Title: Small polar metabolites in feces of germ-free mice colonized with Escherichia coli

Adult germ-free C57BL/6 mice were colonized by gavage with Escherichia coli, a facultative anaerobe that is prominent in the neonatal gut. Their feces were profiled by capillary electrophoresis time-of-flight mass spectrometry.

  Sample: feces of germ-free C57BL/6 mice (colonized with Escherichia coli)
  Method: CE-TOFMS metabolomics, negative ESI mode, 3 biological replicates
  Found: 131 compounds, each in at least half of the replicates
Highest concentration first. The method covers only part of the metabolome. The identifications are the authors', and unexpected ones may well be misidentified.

  Glutamic acid
  Glutamine
  Valine
  Arginine
  Tyrosine
  Leucine
  Isoleucine
  Histidine
  Cadaverine
  Choline
  Phenylalanine
  Alanine
  Proline
  Lysine
  Glycine
  Aspartic acid
  Methionine
  Indole-3-acetaldehyde
  Creatinine
  Allantoin
  Creatine
  Thymine
  Citrulline
  Putrescine
  Uridine
  N-Acetylputrescine
  Hydroxyproline
  Thymidine
  Mannosamine
  Taurine
  Methionine sulfoxide
  Betaine
  4-Guanidinobutanoic acid
  Ophthalmic acid
  N6-Acetyllysine
  N6,N6,N6-Trimethyllysine
  Diethanolamine
  Glucosamine
  Ornithine
  5-Hydroxyindoleacetic acid
  gamma-Butyrobetaine
  Guanidoacetic acid
  GABA
  Gly-Leu
  N-Acetylglucosylamine
  Proline betaine
  ADMA
  N1-Acetylspermidine
  Inosine
  N-Acetylglucosamine
  N-Acetylhistidine
  Ala-Ala
  Guanine
  Cystine
  Betaine aldehyde
  Indole-3-acetamide
  Urocanic acid
  1-Methylnicotinamide
  Glu-Glu
  Argininosuccinic acid
  Indole-3-acetic acid
  Pipecolic acid
  Thiamine
  Gly-Gly
  Agmatine
  5-Hydroxylysine
  1-Amino-2-propanol
  beta-Alanine
  N-Acetylvaline
  N8-Acetylspermidine
  Glycerophosphocholine
  DOPA
  3-Methylguanine
  Imidazolelactic acid
  7-Methylguanine
  Betonicine
  O-Succinylhomoserine
  Trigonelline
  Riboflavin
  Dimethylglycine
  Deoxyguanosine
  Hypotaurine
  Nicotinamide
  Carnitine
  3-Methylhistidine
  5-Methyl-2'-deoxycytidine
  Spermidine
  Saccharopine
  alpha-Methylserine
  S-Adenosylmethionine
  Cystathionine
  Cytosine
  N1,N8-Diacetylspermidine
  Pyridoxal
  Imidazoleacetic acid
  Glucosaminic acid
  Serotonin
  Norepinephrine
  Homoserine
  Cyclohexylamine
  Cysteine-glutathione disulfide
  Histamine
  Homocystine
  Methylguanidine
  Guanidinosuccinic acid
  SDMA
  2-Aminoadipic acid
  Glutathione disulfide
  1-Methyladenosine
  5-Aminolevulinic acid
  Adenosine
  Kynurenine
  Dopamine
  Xanthosine
  1-Methylhistamine
  Ectoine
  O-Acetylserine
  Carnosine
  Pyridoxamine
  N-alpha,N-alpha-Dimethylhistidine
  3-Aminoisobutyric acid
  CAR 2:0
  5'-Methylthioadenosine
  Tyramine
  N-Acetylhistamine
  5-Methylcytosine
  Trimethylamine N-oxide
  Acetylcholine
  Pyridoxine
  1-Aminocyclopropanecarboxylic acid
  S-Adenosylhomocysteine

Besides glutamic acid and other free amino acids, cadaverine ranks among the most abundant metabolites. E. coli makes it by decarboxylating lysine.